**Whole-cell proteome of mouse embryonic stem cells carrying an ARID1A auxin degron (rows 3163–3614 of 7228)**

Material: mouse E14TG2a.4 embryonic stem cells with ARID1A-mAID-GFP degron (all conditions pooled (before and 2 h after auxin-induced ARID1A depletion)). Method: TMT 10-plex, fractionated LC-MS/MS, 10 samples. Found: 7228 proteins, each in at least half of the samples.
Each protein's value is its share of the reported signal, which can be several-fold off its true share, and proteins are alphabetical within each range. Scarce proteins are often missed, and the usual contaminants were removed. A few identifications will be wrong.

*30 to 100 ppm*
Abl interactor 1 (Abi1) [Q8CBW3]
Isobutyryl-CoA dehydrogenase, mitochondrial (Acad8) [Q9D7B6]
Long-chain specific acyl-CoA dehydrogenase, mitochondrial (Acadl) [P51174]
Short/branched chain specific acyl-CoA dehydrogenase, mitochondrial (Acadsb) [Q9DBL1]
Acyl-coenzyme A thioesterase 8 (Acot8) [P58137]
Long-chain-fatty-acid--CoA ligase 4 (Acsl4) [Q9QUJ7]
Actin-related protein 10 (Actr10) [Q9QZB7]
Disintegrin and metalloproteinase domain-containing protein 17 (Adam17) [Q9Z0F8]
Adhesion G-protein coupled receptor V1 (Adgrv1) [Q8VHN7]
Adipose-secreted signaling protein (Adissp) [Q9D1K7]
ADP-ribosylhydrolase ARH3 (Adprs) [Q8CG72]
Zinc finger protein AEBP2 (Aebp2) [Q9Z248]
Apoptosis-enhancing nuclease (Aen) [Q9CZI9]
Protein argonaute-1 (Ago1) [Q8CJG1]
1-acyl-sn-glycerol-3-phosphate acyltransferase delta (Agpat4) [Q8K4X7]
Activator of 90 kDa heat shock protein ATPase homolog 2 (Ahsa2) [Q8N9S3]
A-kinase anchor protein 13 (Akap13) [E9Q394]
A-kinase anchor protein 8-like (Akap8l) [Q9R0L7]
Aflatoxin B1 aldehyde reductase member 2 (Akr7a2) [Q8CG76]
Delta-aminolevulinic acid dehydratase (Alad) [P10518]
Alpha-1,3/1,6-mannosyltransferase ALG2 (Alg2) [Q9DBE8]
Annexin A4 (Anxa4) [P97429]
ADP-ribosylation factor GTPase-activating protein 2 (Arfgap2) [Q99K28]
Brefeldin A-inhibited guanine nucleotide-exchange protein 1 (Arfgef1) [G3X9K3]
Rho GTPase-activating protein 32 (Arhgap32) [Q811P8]
Rho GTPase-activating protein 5 (Arhgap5) [P97393]
Rho guanine nucleotide exchange factor 18 (Arhgef18) [Q6P9R4]
AT-rich interactive domain-containing protein 3B (Arid3b) [Q9Z1N7]
ARL14 effector protein (Arl14ep) [Q8BIX3]
Aryl hydrocarbon receptor nuclear translocator (Arnt) [P53762]
Actin-related protein 2/3 complex subunit 5-like protein (Arpc5l) [Q9D898]
Cyclic AMP-dependent transcription factor ATF-2 (Atf2) [P16951]
Autophagy-related protein 16-1 (Atg16l1) [Q8C0J2]
Autophagy-related protein 2 homolog B (Atg2b) [Q80XK6]
ATP synthase F(0) complex subunit f, mitochondrial (Atp5mf) [P56135]
ATP synthase F(0) complex subunit j, mitochondrial (Atp5mj) [P56379]
V-type proton ATPase 116 kDa subunit a 1 (Atp6v0a1) [Q9Z1G4]
ATP synthase mitochondrial F1 complex assembly factor 1 (Atpaf1) [Q811I0]
Ataxin-3 (Atxn3) [Q9CVD2]
Aurora kinase B (Aurkb) [O70126]
BRISC and BRCA1-A complex member 2 (Babam2) [Q8K3W0]
Breast cancer anti-estrogen resistance protein 1 (Bcar1) [Q61140]
Flavin reductase (NADPH) (Blvrb) [Q923D2]
Bromodomain-containing protein 7 (Brd7) [O88665]
BRI3-binding protein (Bri3bp) [Q8BXV2]
Peregrin (Brpf1) [B2RRD7]
Caspase activity and apoptosis inhibitor 1 (Caap1) [Q8VDY9]
CDK2-associated and cullin domain-containing protein 1 (Cacul1) [Q8R0X2]
F-actin-uncapping protein LRRC16A (Carmil1) [Q6EDY6]
Protein CASC3 (Casc3) [Q8K3W3]
Calpastatin (Cast) [P51125]
Coiled-coil and C2 domain-containing protein 2A (Cc2d2a) [Q8CFW7]
Coiled-coil domain-containing protein 117 (Ccdc117) [Q6PB51]
G2/mitotic-specific cyclin-B2 (Ccnb2) [P30276]
Vacuolar fusion protein CCZ1 homolog (Ccz1) [Q8C1Y8]
CD63 antigen (Cd63) [P41731]
Cell division control protein 45 homolog (Cdc45) [Q9Z1X9]
Cell division cycle-associated protein 3 (Cdca3) [Q99M54]
Cyclin-dependent kinase 13 (Cdk13) [Q69ZA1]
CDKN2AIP N-terminal-like protein (Cdkn2aipnl) [Q9D211]
Centrosomal protein of 85 kDa (Cep85) [Q8BMK0]
Ceramide synthase 5 (Cers5) [Q9D6K9]
Centrin-2 (Cetn2) [Q9R1K9]
Chromodomain-helicase-DNA-binding protein 1-like (Chd1l) [Q9CXF7]
Charged multivesicular body protein 1B1 (Chmp1b1/Chmp1b2) [Q99LU0]
Charged multivesicular body protein 2a (Chmp2a) [Q9DB34]
Cold-inducible RNA-binding protein (Cirbp) [P60824]
Protein CMSS1 (Cmss1) [Q9CZT6]
Metal transporter CNNM2 (Cnnm2) [Q3TWN3]
CCR4-NOT transcription complex subunit 8 (Cnot8) [Q9D8X5]
Cytochrome c oxidase assembly factor 3 homolog, mitochondrial (Coa3) [Q9D2R6]
Conserved oligomeric Golgi complex subunit 2 (Cog2) [Q921L5]
Conserved oligomeric Golgi complex subunit 8 (Cog8) [Q9JJA2]
COMM domain-containing protein 3 (Commd3) [Q63829]
COMM domain-containing protein 6 (Commd6) [Q3V4B5]
Oxygen-dependent coproporphyrinogen-III oxidase, mitochondrial (Cpox) [P36552]
Casein kinase I isoform epsilon (Csnk1e) [Q9JMK2]
C-terminal-binding protein 1 (Ctbp1) [O88712]
Cathepsin F (Ctsf) [Q9R013]
Cullin-4A (Cul4a) [Q3TCH7]
Cytochrome P450 20A1 (Cyp20a1) [Q8BKE6]
Death-associated protein kinase 3 (Dapk3) [O54784]
Deoxycytidylate deaminase (Dctd) [Q8K2D6]
Differentially expressed in FDCP 6 (Def6) [Q8C2K1]
Density-regulated protein (Denr) [Q9CQJ6]
DEP domain-containing protein 7 (Depdc7) [Q91WS7]
DnaJ homolog subfamily B member 12 (Dnajb12) [Q9QYI4]
DnaJ homolog subfamily C member 17 (Dnajc17) [Q91WT4]
Dedicator of cytokinesis protein 9 (Dock9) [Q8BIK4]
Protein downstream neighbor of Son (Donson) [Q9QXP4]
Dolichol-phosphate mannosyltransferase subunit 1 (Dpm1) [O70152]
Dipeptidyl peptidase 9 (Dpp9) [Q8BVG4]
Protein Dr1 (Dr1) [Q91WV0]
D-aminoacyl-tRNA deacylase 1 (Dtd1) [Q9DD18]
Cytoplasmic dynein 1 light intermediate chain 2 (Dync1li2) [Q6PDL0]
Protein ecdysoneless homolog (Ecd) [Q9CS74]
Delta(3,5)-Delta(2,4)-dienoyl-CoA isomerase, mitochondrial (Ech1) [O35459]
EF-hand domain-containing protein D2 (Efhd2) [Q9D8Y0]
Eukaryotic translation initiation factor 4E transporter (Eif4enif1) [Q9EST3]
EARP and GARP complex-interacting protein 1 (Eipr1) [Q8K0G5]
ELAV-like protein 2 (Elavl2/Elavl4) [Q60899]
Elongator complex protein 4 (Elp4) [Q9ER73]
ER membrane protein complex subunit 2 (Emc2) [Q9CRD2]
Beta-enolase (Eno3) [P21550]
GTPase Era, mitochondrial (Eral1) [Q9CZU4]
General transcription and DNA repair factor IIH helicase subunit XPD (Ercc2) [O08811]
DNA repair endonuclease XPF (Ercc4) [Q9QZD4]
3'-5' exoribonuclease 1 (Eri1) [Q7TMF2]
ERI1 exoribonuclease 3 (Eri3) [Q8C460]
Erlin-1 (Erlin1) [Q91X78]
Persulfide dioxygenase ETHE1, mitochondrial (Ethe1) [Q9DCM0]
Exocyst complex component 7 (Exoc7) [O35250]
Exocyst complex component 8 (Exoc8) [Q6PGF7]
Exosome complex component RRP45 (Exosc9) [Q9JHI7]
Acyl-CoA 6-desaturase (Fads2) [Q9Z0R9]
Protein FAM118B (Fam118b) [Q8C569]
Protein FAM136A (Fam136a) [Q9CR98]
Protein FAM234A (Fam234a) [Q8C0Z1]
Protein FAM98A (Fam98a) [Q3TJZ6]
F-box/WD repeat-containing protein 11 (Fbxw11) [Q5SRY7]
Squalene synthase (Fdft1) [P53798]
NADPH:adrenodoxin oxidoreductase, mitochondrial (Fdxr) [Q61578]
Four and a half LIM domains protein 1 (Fhl1) [P97447]
Four and a half LIM domains protein 3 (Fhl3) [Q9R059]
FH1/FH2 domain-containing protein 1 (Fhod1) [Q6P9Q4]
Peptidyl-prolyl cis-trans isomerase FKBP2 (Fkbp2) [P45878]
FAD synthase (Flad1) [Q8R123]
Flotillin-1 (Flot1) [O08917]
Flotillin-2 (Flot2) [Q60634]
Formin-binding protein 1 (Fnbp1) [Q80TY0]
Protein farnesyltransferase/geranylgeranyltransferase type-1 subunit alpha (Fnta) [Q61239]
FERM domain-containing protein 8 (Frmd8) [Q3UFK8]
Ferritin heavy chain (Fth1) [P09528]
Large ribosomal subunit protein mL64 (Gadd45gip1) [Q9CR59]
Galactose-1-phosphate uridylyltransferase (Galt) [Q03249]
Glycine cleavage system H protein, mitochondrial (Gcsh) [Q91WK5]
Gem-associated protein 2 (Gemin2) [Q9CQQ4]
Golgi to ER traffic protein 4 homolog (Get4) [Q9D1H7]
GDP-L-fucose synthase (Gfus) [P23591]
Gamma-glutamylcyclotransferase (Ggct) [Q9D7X8]
GRB10-interacting GYF protein 1 (Gigyf1) [Q99MR1]
DNA replication complex GINS protein PSF1 (Gins1) [Q9CZ15]
DNA replication complex GINS protein PSF3 (Gins3) [Q9CY94]
PDZ domain-containing protein GIPC1 (Gipc1) [Q9Z0G0]
ARF GTPase-activating protein GIT2 (Git2) [Q9JLQ2]
G kinase-anchoring protein 1 (Gkap1) [Q9JMB0]
Beta-galactosidase (Glb1) [P23780]
Golgi-associated plant pathogenesis-related protein 1 (Glipr2) [Q9CYL5]
Glomulin (Glmn) [Q8BZM1]
Glycolipid transfer protein (Gltp) [Q9JL62]
Mannose-1-phosphate guanylyltransferase regulatory subunit alpha (Gmppa) [Q922H4]
GMP reductase 2 (Gmpr2) [Q99L27]
N-acetylglucosamine-6-sulfatase (Gns) [Q8BFR4]
Golgi phosphoprotein 3 (Golph3) [Q9CRA5]
G-patch domain and KOW motifs-containing protein (Gpkow) [Q56A08]
GPN-loop GTPase 1 (Gpn1) [Q8VCE2]
G protein-coupled receptor kinase 6 (Grk6) [O70293]
Gelsolin (Gsn) [P13020]
Glycogenin-1 (Gyg1) [Q9R062]
Histidine--tRNA ligase, mitochondrial (Hars2) [Q99KK9]
5'-deoxynucleotidase HDDC2 (Hddc2) [Q3SXD3]
HEAT repeat-containing protein 5B (Heatr5b) [Q8C547]
Adenosine 5'-monophosphoramidase HINT2 (Hint2) [Q9D0S9]
Abasic site processing protein HMCES (Hmces) [Q8R1M0]
High mobility group protein B3 (Hmgb3) [O54879]
Checkpoint protein HUS1 (Hus1) [Q8BQY8]
Isoamyl acetate-hydrolyzing esterase 1 homolog (Iah1) [Q9DB29]
Little elongation complex subunit 2 (Ice2) [Q3UZ18]
Inosine-5'-monophosphate dehydrogenase 1 (Impdh1) [P50096]
Type II inositol 1,4,5-trisphosphate 5-phosphatase (Inpp5b) [Q8K337]
Phosphatidylinositol 3,4,5-trisphosphate 5-phosphatase 2 (Inppl1) [Q6P549]
Integrator complex subunit 14 (Ints14) [Q8R3P6]
IQ calmodulin-binding motif-containing protein 1 (Iqcb1) [Q8BP00]
Intersectin-1 (Itsn1) [Q9Z0R4]
Bifunctional arginine demethylase and lysyl-hydroxylase JMJD6 (Jmjd6) [Q9ERI5]
Kalirin (Kalrn) [A2CG49]
Katanin p80 WD40 repeat-containing subunit B1 (Katnb1) [Q8BG40]
Lysine-specific demethylase 2A (Kdm2a) [P59997]
KH homology domain-containing protein 4 (Khdc4) [Q3TCX3]
KH domain-containing, RNA-binding, signal transduction-associated protein 3 (Khdrbs3) [Q9R226]
Kinesin-like protein KIF18B (Kif18b) [Q6PFD6]
Histone-lysine N-methyltransferase 2C (Kmt2c) [Q8BRH4]
Outer kinetochore KNL1 complex subunit KNL1 (Knl1) [Q66JQ7]
Importin subunit alpha-5 (Kpna1) [Q60960]
Keratin, type II cytoskeletal 8 (Krt8) [P11679]
Protein KTI12 homolog (Kti12) [Q9D1R2]
EKC/KEOPS complex subunit Lage3 (Lage3) [Q9CR70]
Lysosome-associated membrane glycoprotein 1 (Lamp1) [P11438]
LanC-like protein 2 (Lancl2) [Q9JJK2]
La-related protein 4B (Larp4b) [Q6A0A2]
RNA polymerase-associated protein LEO1 (Leo1) [Q5XJE5]
Lipoyl synthase, mitochondrial (Lias) [Q99M04]
Leukemia inhibitory factor receptor (Lifr) [P42703]
Serine/threonine-protein kinase LMTK2 (Lmtk2) [Q3TYD6]
Leucyl-cystinyl aminopeptidase (Lnpep) [Q8C129]
Lysophosphatidylcholine acyltransferase 1 (Lpcat1) [Q3TFD2]
Leucine-rich repeat flightless-interacting protein 1 (Lrrfip1) [Q3UZ39]
Dual specificity mitogen-activated protein kinase kinase 3 (Map2k3) [O09110]
Mitogen-activated protein kinase kinase kinase kinase 5 (Map4k5) [Q8BPM2]
E3 ubiquitin-protein ligase MARCHF5 (Marchf5) [Q3KNM2]
Protein max (Max) [P28574]
Calcium uniporter protein, mitochondrial (Mcu) [Q3UMR5]
NADP-dependent malic enzyme (Me1) [P06801]
Mediator of RNA polymerase II transcription subunit 14 (Med14) [A2ABV5]
Mediator of RNA polymerase II transcription subunit 24 (Med24) [Q99K74]
Mediator of RNA polymerase II transcription subunit 27 (Med27) [Q9DB40]
Mediator of RNA polymerase II transcription subunit 6 (Med6) [Q921D4]
tRNA (guanine-N(7)-)-methyltransferase (Mettl1) [Q9Z120]
eEF1A lysine and N-terminal methyltransferase (Mettl13) [Q91YR5]
tRNA N(3)-cytidine methyltransferase METTL2 (Mettl2) [Q8BMK1]
Mitochondrial genome maintenance exonuclease 1 (Mgme1) [Q9CXC3]
Methylated-DNA--protein-cysteine methyltransferase (Mgmt) [P26187]
MICOS complex subunit MIC13 (Micos13) [Q8R404]
Ubiquitin carboxyl-terminal hydrolase MINDY-3 (Mindy3) [Q9CV28]
Mis18-binding protein 1 (Mis18bp1) [Q80WQ8]
Muskelin (Mkln1) [O89050]
DNA mismatch repair protein Mlh1 (Mlh1) [Q9JK91]
Adenylyltransferase and sulfurtransferase MOCS3 (Mocs3) [A2BDX3]
MORF4 family-associated protein 1 (Mrfap1) [Q9CQL7]
Large ribosomal subunit protein uL16m (Mrpl16) [Q99N93]
Large ribosomal subunit protein uL2m (Mrpl2) [Q9D773]
Large ribosomal subunit protein bL28m (Mrpl28) [Q9D1B9]
Large ribosomal subunit protein mL38 (Mrpl38) [Q8K2M0]
Large ribosomal subunit protein mL40 (Mrpl40) [Q9Z2Q5]
Large ribosomal subunit protein mL43 (Mrpl43) [Q99N89]
Large ribosomal subunit protein uL29m (Mrpl47) [Q8K2Y7]
Large ribosomal subunit protein mL49 (Mrpl49) [Q9CQ40]
Large ribosomal subunit protein mL50 (Mrpl50) [Q8VDT9]
Large ribosomal subunit protein mL51 (Mrpl51) [Q9CPY1]
Large ribosomal subunit protein mL54 (Mrpl54) [Q9CPW3]
Large ribosomal subunit protein mL55 (Mrpl55) [Q9CZ83]
Large ribosomal subunit protein mL62 (Mrpl58) [Q8R035]
Small ribosomal subunit protein bS16m (Mrps16) [Q9CPX7]
Large ribosomal subunit protein mL66 (Mrps18a) [Q99N85]
Small ribosomal subunit protein bS6m (Mrps6) [P58064]
Myocardin-related transcription factor B (Mrtfb) [P59759]
Myb/SANT-like DNA-binding domain-containing protein 2 (Msantd2) [Q6NZR2]
Cytochrome c oxidase subunit 1 (Mtco1) [P00397]
Myotubularin-related protein 12 (Mtmr12) [Q80TA6]
Phosphatidylinositol-3,5-bisphosphate 3-phosphatase MTMR2 (Mtmr2) [Q9Z2D1]
Metaxin-1 (Mtx1) [P47802]
Unconventional myosin-X (Myo10) [F8VQB6]
Unconventional myosin-Va (Myo5a) [Q99104]
N-alpha-acetyltransferase 40 (Naa40) [Q8VE10]
Homeobox protein NANOG (Nanog) [Q80Z64]
ATP-dependent (S)-NAD(P)H-hydrate dehydratase (Naxd) [Q9CZ42]
SH2/SH3 adapter protein Nck1 (Nck1) [Q99M51]
NADH dehydrogenase [ubiquinone] 1 beta subcomplex subunit 9 (Ndufb9) [Q9CQJ8]
Nectin-2 (Nectin2) [P32507]
Nuclear factor NF-kappa-B p105 subunit (Nfkb1) [P25799]
Protein NipSnap homolog 2 (Nipsnap2) [O55126]
Deaminated glutathione amidase (Nit1) [Q8VDK1]
Nucleoside diphosphate kinase, mitochondrial (Nme4) [Q9WV84]
Nuclear respiratory factor 1 (Nrf1) [Q9WU00]
5'-nucleotidase domain-containing protein 1 (Nt5dc1) [Q8C5P5]
N-terminal Xaa-Pro-Lys N-methyltransferase 1 (Ntmt1) [Q8R2U4]
Cytosolic Fe-S cluster assembly factor NUBP2 (Nubp2) [Q9R061]
5-oxoprolinase (Oplah) [Q8K010]
Oxysterol-binding protein-related protein 8 (Osbpl8) [B9EJ86]
PAN2-PAN3 deadenylation complex catalytic subunit Pan2 (Pan2) [Q8BGF7]
4'-phosphopantetheine phosphatase (Pank4) [Q80YV4]
Peroxisomal N(1)-acetyl-spermine/spermidine oxidase (Paox) [Q8C0L6]
Bifunctional 3'-phosphoadenosine 5'-phosphosulfate synthase 1 (Papss1) [Q60967]
Partitioning defective 6 homolog beta (Pard6b) [Q9JK83]
Protein PAT1 homolog 1 (Patl1) [Q3TC46]
PAX-interacting protein 1 (Paxip1) [Q6NZQ4]
Propionyl-CoA carboxylase beta chain, mitochondrial (Pccb) [Q99MN9]
Ethanolamine-phosphate cytidylyltransferase (Pcyt2) [Q922E4]
Programmed cell death protein 6 (Pdcd6) [P12815]
Pyridoxal kinase (Pdxk) [Q8K183]
Protein pelota homolog (Pelo) [Q80X73]
Glycerol-3-phosphate phosphatase (Pgp) [Q8CHP8]
Membrane-associated progesterone receptor component 2 (Pgrmc2) [Q80UU9]
PHD finger protein 10 (Phf10) [Q9D8M7]
PHD finger protein 23 (Phf23) [Q8BSN5]
Histone lysine demethylase PHF8 (Phf8) [Q80TJ7]
Phytanoyl-CoA dioxygenase, peroxisomal (Phyh) [O35386]
Phytanoyl-CoA hydroxylase-interacting protein-like (Phyhipl) [Q8BGT8]
GPI-anchor transamidase component PIGS (Pigs) [Q6PD26]
GPI-anchor transamidase component PIGT (Pigt) [Q8BXQ2]
PIH1 domain-containing protein 1 (Pih1d1) [Q9CQJ2]
1-phosphatidylinositol 3-phosphate 5-kinase (Pikfyve) [Q9Z1T6]
Plastin-3 (Pls3) [Q99K51]
Plexin-A1 (Plxna1) [P70206]
Polyamine-modulated factor 1 (Pmf1) [Q9CPV5]
Arginine/serine-rich protein PNISR (Pnisr) [A2AJT4]
GDP-fucose protein O-fucosyltransferase 1 (Pofut1) [Q91ZW2]
DNA polymerase epsilon subunit 3 (Pole3) [Q9JKP7]
Protein phosphatase 1 regulatory subunit 21 (Ppp1r21) [Q3TDD9]
Serine/threonine-protein phosphatase 2A 55 kDa regulatory subunit B delta isoform (Ppp2r2d) [Q925E7]
Serine/threonine-protein phosphatase 2A 56 kDa regulatory subunit alpha isoform (Ppp2r5a) [Q6PD03]
Protein phosphatase 3 catalytic subunit alpha (Ppp3ca) [P63328]
Calcineurin subunit B type 1 (Ppp3r1) [Q63810]
Serine/threonine-protein phosphatase 6 regulatory subunit 1 (Ppp6r1) [Q7TSI3]
Palmitoyl-protein thioesterase 1 (Ppt1) [O88531]
cAMP-dependent protein kinase catalytic subunit alpha (Prkaca) [P05132]
PRKR-interacting protein 1 (Prkrip1) [Q9CWV6]
Proline dehydrogenase 1, mitochondrial (Prodh) [Q9WU79]
Protein PRRC1 (Prrc1) [Q3UPH1]
Proteasome activator complex subunit 2 (Psme2) [P97372]
Polypyrimidine tract-binding protein 3 (Ptbp3) [Q8BHD7]
Pentatricopeptide repeat-containing protein 2, mitochondrial (Ptcd2) [Q8R3K3]
Prostaglandin E synthase 2 (Ptges2) [Q8BWM0]
Prostaglandin F2 receptor negative regulator (Ptgfrn) [Q9WV91]
Tyrosine-protein phosphatase non-receptor type 12 (Ptpn12) [P35831]
Receptor-type tyrosine-protein phosphatase kappa (Ptprk) [P35822]
tRNA pseudouridine(38/39) synthase (Pus3) [Q9JI38]
Pyrroline-5-carboxylate reductase 1, mitochondrial (Pycr1) [Q922W5]
UPF0488 protein C8orf33 homolog (Q3U6N9)
UPF0729 protein C18orf32 homolog (Q91WE4)
UPF0690 protein C1orf52 homolog (Q9CWU4)
Nicotinate-nucleotide pyrophosphorylase [carboxylating] (Qprt) [Q91X91]
Queuine tRNA-ribosyltransferase accessory subunit 2 (Qtrt2) [B8ZXI1]
Ras-related protein Rab-19 (Rab19) [P35294]
Ras-related protein Rab-5C (Rab5c) [P35278]
Ras-related protein Rab-8A (Rab8a) [P55258]
Rab9 effector protein with kelch motifs (Rabepk) [Q8VCH5]
E3 ubiquitin-protein ligase RAD18 (Rad18) [Q9QXK2]
Ran guanine nucleotide release factor (Rangrf) [Q9JIB0]
Ras-related protein Rap-2c (Rap2c) [Q8BU31]
RNA binding protein fox-1 homolog 2 (Rbfox2/Rbfox1) [Q8BP71]
RNA-binding protein 44 (Rbm44) [Q3V089]
RNA-binding protein 7 (Rbm7) [Q9CQT2]
E3 ubiquitin-protein ligase RBX1 (Rbx1) [P62878]
REST corepressor 1 (Rcor1) [Q8CFE3]
Riboflavin kinase (Rfk) [Q8CFV9]
MHC class II regulatory factor RFX1 (Rfx1) [P48377]
GTP-binding protein Rheb (Rheb) [Q921J2]
Homeobox protein Rhox5 (Rhox5) [P52651]
Serine/threonine-protein kinase RIO2 (Riok2) [Q9CQS5]
Regulator of microtubule dynamics protein 3 (Rmdn3) [Q3UJU9]
RING finger protein 214 (Rnf214) [Q8BFU3]
E3 ubiquitin-protein ligase RNF31 (Rnf31) [Q924T7]
RNA-binding protein Ro60 (RO60) [O08848]
Ras-related GTP-binding protein C (Rragc) [Q99K70]
Ras-responsive element-binding protein 1 (Rreb1) [Q3UH06]
Protein S100-A6 (S100a6) [P14069]
Protein SAAL1 (Saal1) [Q9D2C2]
SAP30-binding protein (Sap30bp) [Q02614]
Lysosome membrane protein 2 (Scarb2) [O35114]
Stromal cell-derived factor 2 (Sdf2) [Q9DCT5]
45 kDa calcium-binding protein (Sdf4) [Q61112]
Small EDRK-rich factor 2 (Serf2) [P84102]
Sestrin-2 (Sesn2) [P58043]
SH3 domain-binding glutamic acid-rich-like protein 3 (Sh3bgrl3) [Q91VW3]
Endophilin-B1 (Sh3glb1) [Q9JK48]
Paired amphipathic helix protein Sin3b (Sin3b) [Q62141]
Mitochondrial ornithine transporter 1 (Slc25a15) [Q9WVD5]
Long-chain fatty acid transport protein 4 (Slc27a4) [Q91VE0]
Zinc transporter SLC39A7 (Slc39a7) [Q31125]
Stromal membrane-associated protein 2 (Smap2) [Q7TN29]
SWI/SNF-related matrix-associated actin-dependent regulator of chromatin subfamily A member 1 (Smarca1) [Q6PGB8]
SWI/SNF complex subunit SMARCC2 (Smarcc2) [Q6PDG5]
SWI/SNF-related matrix-associated actin-dependent regulator of chromatin subfamily D member 2 (Smarcd2) [Q99JR8]
Telomerase-binding protein EST1A (Smg6) [P61406]
Small integral membrane protein 12 (Smim12) [Q78RX3]
Acid sphingomyelinase-like phosphodiesterase 3b (Smpdl3b) [P58242]
Smoothelin-like protein 2 (Smtnl2) [Q8CI12]
N-lysine methyltransferase SMYD2 (Smyd2) [Q8R5A0]
Protein-lysine N-methyltransferase SMYD4 (Smyd4) [Q8BTK5]
Synaptosomal-associated protein 47 (Snap47) [Q8R570]
Vacuolar-sorting protein SNF8 (Snf8) [Q9CZ28]
Sorting nexin-4 (Snx4) [Q91YJ2]
SPARC (Sparc) [P07214]
Spastin (Spast) [Q9QYY8]
Kinetochore protein Spc24 (Spc24) [Q9D083]
Cytospin-A (Specc1l) [Q2KN98]
Steroid receptor RNA activator 1 (Sra1) [Q80VJ2]
Proto-oncogene tyrosine-protein kinase Src (Src) [P05480]
Signal recognition particle 14 kDa protein (Srp14) [P16254]
SRSF protein kinase 2 (Srpk2) [O54781]
Signal transducing adapter molecule 1 (Stam) [P70297]
Metalloreductase STEAP3 (Steap3) [Q8CI59]
STING ER exit protein (Steep1) [Q8VDP2]
Serine/threonine-protein kinase 26 (Stk26) [Q99JT2]
Serine/threonine-protein kinase 4 (Stk4) [Q9JI11]
Striatin-interacting protein 1 (Strip1) [Q8C079]
Striatin-4 (Strn4) [P58404]
Syntaxin-12 (Stx12) [Q9ER00]
Syntaxin-binding protein 3 (Stxbp3) [Q60770]
Surfeit locus protein 2 (Surf2) [P09926]
Phosphatidate cytidylyltransferase, mitochondrial (Tamm41) [Q3TUH1]
RISC-loading complex subunit TARBP2 (Tarbp2) [P97473]
TBC1 domain family member 13 (Tbc1d13) [Q8R3D1]
TBC1 domain family member 17 (Tbc1d17) [Q8BYH7]
TBC1 domain family member 23 (Tbc1d23) [Q8K0F1]
Tubulin-specific chaperone E (Tbce) [Q8CIV8]
Serine/threonine-protein kinase TBK1 (Tbk1) [Q9WUN2]
F-box-like/WD repeat-containing protein TBL1XR1 (Tbl1xr1) [Q8BHJ5]
T-box transcription factor TBX3 (Tbx3) [P70324]
Tudor domain-containing protein 3 (Tdrd3) [Q91W18]
Testis-expressed protein 30 (Tex30) [Q3TUU5]
TIMELESS-interacting protein (Tipin) [Q91WA1]
Triokinase/FMN cyclase (Tkfc) [Q8VC30]
Transketolase-like protein 2 (Tktl2) [Q9D4D4]
Transmembrane 9 superfamily member 3 (Tm9sf3) [Q9ET30]
Transmembrane protein 263 (Tmem263) [Q9DAM7]
Transmembrane protein 33 (Tmem33) [Q9CR67]
Transmembrane protein 87A (Tmem87a) [Q8BXN9]
Thymosin beta-10 (Tmsb10) [Q6ZWY8]
Thioredoxin-related transmembrane protein 1 (Tmx1) [Q8VBT0]
Mitochondrial import receptor subunit TOM20 homolog (Tomm20) [Q9DCC8]
Torsin-1A (Tor1a) [Q9ER39]
Torsin-1B (Tor1b) [Q9ER41]
Cellular tumor antigen p53 (Tp53) [P02340]
Transformer-2 protein homolog alpha (Tra2a) [Q6PFR5]
TNF receptor-associated factor 4 (Traf4) [Q61382]
Tripartite motif-containing protein 6 (Trim6) [Q8BGE7]
Activating signal cointegrator 1 (Trip4) [Q9QXN3]
Thyroid receptor-interacting protein 6 (Trip6) [Q9Z1Y4]
Pseudouridylate synthase TRUB1 (Trub1) [Q8C0D0]
tRNA-splicing endonuclease subunit Sen34 (Tsen34) [Q8BMZ5]
Transcription termination factor 1 (Ttf1) [Q62187]
Titin (Ttn) [A2ASS6]
Ubiquitin-conjugating enzyme E2 E1 (Ube2e1) [P52482]
Ubiquitin-like domain-containing CTD phosphatase 1 (Ublcp1) [Q8BGR9]
Upstream-binding protein 1 (Ubp1) [Q811S7]
UBX domain-containing protein 6 (Ubxn6) [Q99PL6]
Ubiquitin-fold modifier-conjugating enzyme 1 (Ufc1) [Q9CR09]
Ubiquitin recognition factor in ER-associated degradation protein 1 (Ufd1) [P70362]
Protein unc-119 homolog A (Unc119) [Q9Z2R6]
Protein unc-119 homolog B (Unc119b) [Q8C4B4]
Upstream stimulatory factor 1 (Usf1) [Q61069]
Ubiquitin carboxyl-terminal hydrolase 37 (Usp37) [Q8C0R0]
Vacuolar protein sorting-associated protein 16 homolog (Vps16) [Q920Q4]
Vacuolar protein sorting-associated protein 18 homolog (Vps18) [Q8R307]
Vam6/Vps39-like protein (Vps39) [Q8R5L3]
Serine/threonine-protein kinase VRK3 (Vrk3) [Q8K3G5]
von Willebrand factor A domain-containing protein 5A (Vwa5a) [Q99KC8]
von Willebrand factor A domain-containing protein 8 (Vwa8) [Q8CC88]
Actin-binding protein WASF2 (Wasf2) [Q8BH43]
WASH complex subunit 1 (Washc1) [Q8VDD8]
Actin nucleation-promoting factor WASL (Wasl) [Q91YD9]
tRNA (guanine-N(7)-)-methyltransferase non-catalytic subunit WDR4 (Wdr4) [Q9EP82]
WD repeat-containing protein 44 (Wdr44) [Q6NVE8]
tRNA (34-2'-O)-methyltransferase regulator WDR6 (Wdr6) [Q99ME2]
Integrator complex assembly factor WDR73 (Wdr73) [Q9CWR1]
WD repeat-containing protein 89 (Wdr89) [Q9D0R9]
Wee1-like protein kinase (Wee1) [P47810]
WD repeat domain phosphoinositide-interacting protein 2 (Wipi2) [Q80W47]
Protein WWC2 (Wwc2) [Q6NXJ0]
NEDD4-like E3 ubiquitin-protein ligase WWP2 (Wwp2) [Q9DBH0]
Exportin-6 (Xpo6) [Q924Z6]
Protein archease (Zbtb8os) [Q505B7]
Zinc finger CCHC domain-containing protein 3 (Zcchc3) [Q8BPK2]
Zinc finger protein 809 (Zfp809) [G3X9G7]
Zinc finger MIZ domain-containing protein 1 (Zmiz1) [Q6P1E1]
Zinc finger protein 185 (Znf185) [Q62394]
Zinc finger protein 318 (Znf318) [Q99PP2]
DBIRD complex subunit ZNF326 (Znf326) [O88291]
Zinc finger protein 431 (Znf431) [E9QAG8]
Zinc finger protein 518A (Znf518a) [B2RRF6]